# Very long-chain specific acyl-CoA dehydrogenase, mitochondrial (ACADVL) in Macaca fascicularis

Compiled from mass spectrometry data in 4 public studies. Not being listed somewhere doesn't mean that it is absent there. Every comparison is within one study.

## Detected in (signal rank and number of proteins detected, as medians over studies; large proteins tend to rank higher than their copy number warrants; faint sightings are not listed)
- sperm | #77 of 1500 (1 study)
- liver | #380 of 4300 (1 study)
- spinal cord | #620 of 5200 (1 study)
- cerebral cortex | #720 of 5300 (1 study)

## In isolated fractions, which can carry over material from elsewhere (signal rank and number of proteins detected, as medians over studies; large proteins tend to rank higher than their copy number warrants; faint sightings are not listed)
- cerebral cortex, synaptosomes | #1700 of 7900 (1 study)